== Pseudomonas putida PP_2648 (Universal stress protein family) [Q88JK1] ==

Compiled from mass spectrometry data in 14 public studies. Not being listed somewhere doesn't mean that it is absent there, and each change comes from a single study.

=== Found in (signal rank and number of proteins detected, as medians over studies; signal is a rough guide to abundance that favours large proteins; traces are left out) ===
- cultured cells  #180 of 2000 (14 studies, middle half 70 to 390)

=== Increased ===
- Pseudomonas putida KT2440 wild-type strain cultures | glucose with acetate vs glucose alone | 2x (n=3)
- cells of engineered Pseudomonas putida KT2440 strains | evolved strain LSM1 vs parental strain JE3692, both in glucose minimal medium | 6.4x (n=4)

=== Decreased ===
- engineered Pseudomonas putida KT2440 strain 2162 cells | gacA deletion vs parent strain | 2.5x (n=4)
- Pseudomonas putida KT2440 strain HGL0496 cultured in M9 glucose medium | isoprenol vs no isoprenol | 6.3x (n=3)
- Pseudomonas putida KT2440 strain HGL0500 cultured in M9 glucose medium | isoprenol vs no isoprenol | 6.3x (n=3)
- Pseudomonas putida KT2440 strain HGL0638 cultured in M9 glucose medium | isoprenol vs no isoprenol | 6.5x (n=3)
- Pseudomonas putida KT2440 strain HGL0640 cultured in M9 glucose medium | isoprenol vs no isoprenol | 1.9x (n=3)
- Pseudomonas putida KT2440 wild-type cells carrying plasmid pTE518 | 2 g/L isoprenol vs glucose | 1.8x (n=2)
- Pseudomonas putida KT2440 carrying an empty vector | 1 g/L isoprenol vs no isoprenol | 2.4x (n=4)
- Pseudomonas putida KT2440 CRISPRi strains engineered for isoprenol production | CRISPRi PP_0368+PP_0812+PP_4189 vs control strain | 1.6x (n=3)
- Pseudomonas putida KT2440 CRISPRi strains engineered for isoprenol production | CRISPRi PP_0812+PP_0813+PP_1317 vs control strain | 1.8x (n=3)
- Pseudomonas putida KT2440 CRISPRi strains engineered for isoprenol production | CRISPRi PP_0812+PP_2136 vs control strain | 1.6x (n=3)
- genome-reduced Pseudomonas putida KT2440 SEM1.4 cells grown on acetate minimal medium | acetate-evolved clone vs parental strain, both grown in 100 mM acetate | 4x (n=4)
- genome-reduced Pseudomonas putida KT2440 SEM1.4 cells grown on acetate minimal medium | gacA E197K and fabB L77P double mutant vs parental strain, both grown in 100 mM acetate | 4.3x (n=4)